# PF3D7_0929000 – Transcription initiation factor TFIID subunit 7, putative in Plasmodium falciparum

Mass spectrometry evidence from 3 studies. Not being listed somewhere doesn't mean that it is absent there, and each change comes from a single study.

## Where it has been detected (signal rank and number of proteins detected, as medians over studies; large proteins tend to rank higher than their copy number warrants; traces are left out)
- asexual blood stage (Plasmodium falciparum with Homo sapiens): #2200 of 5900 (1 study)
- cultured cells: #2000 of 3800 (2 studies, 1400 to 2700)
- gametocytes: #2600 of 4300 (1 study)